== AST1 (Aspartate aminotransferase), Chlamydomonas reinhardtii ==

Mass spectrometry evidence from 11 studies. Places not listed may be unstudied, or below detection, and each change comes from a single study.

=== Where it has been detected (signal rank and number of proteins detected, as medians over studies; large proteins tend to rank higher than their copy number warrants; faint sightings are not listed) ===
cultured cells	rank 270 of 1900 (9 studies, middle half 170 to 320)

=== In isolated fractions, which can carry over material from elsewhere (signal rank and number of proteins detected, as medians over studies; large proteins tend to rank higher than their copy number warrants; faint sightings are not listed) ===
cultured cells, mitochondria	rank 13 of 600 (1 study)
cultured cells, culture medium	rank 120 of 690 (1 study)
cultured cells, thylakoid membranes	rank 230 of 1300 (1 study)